**Nucleoprotein TPR (Mgtor), Drosophila melanogaster**

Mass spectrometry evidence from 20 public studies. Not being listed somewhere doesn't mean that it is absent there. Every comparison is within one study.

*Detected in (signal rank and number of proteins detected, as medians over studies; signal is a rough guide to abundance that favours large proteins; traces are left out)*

- S2R+ cells: rank 100 of 4200 (1 study)
- prepupa: rank 320 of 6900 (1 study)
- preblastoderm embryo extract: rank 280 of 2500 (1 study)
- testis: rank 520 of 5700 (1 study)
- embryo: rank 310 of 1600 (1 study)
- S2 cells (Drosophila melanogaster with Cricket paralysis virus): rank 360 of 1400 (1 study)
- S2 cells: rank 370 of 1400 (1 study)
- head: rank 770 of 4600 (4 studies, 370 to 970)
- midgut: rank 980 of 2400 (1 study)
- larva: rank 1500 of 5100 (2 studies, 290 to 2700)
- flight muscle: rank 1400 of 2200 (1 study)
- whole body: rank 2400 of 4900 (2 studies, 1200 to 3600)

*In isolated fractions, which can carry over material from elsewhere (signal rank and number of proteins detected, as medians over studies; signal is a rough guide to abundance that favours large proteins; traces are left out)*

- Kc167 cells, nucleus: rank 13 of 3600 (1 study)
- embryo, nuclear matrix: rank 32 of 1300 (1 study)
- ovarian somatic cells, chromatin: rank 79 of 690 (1 study)
- embryo, nucleus: rank 190 of 3600 (1 study)
- S2 cells, lipid droplets: rank 400 of 4100 (1 study)
- L2-4 cells, chromatin: rank 450 of 3400 (1 study)
- L2-4 cells, final pellet: rank 550 of 3300 (1 study)
- L2-4 cells, soluble nuclear extract: rank 650 of 3800 (1 study)
- L2-4 cells, membranes: rank 1100 of 3900 (1 study)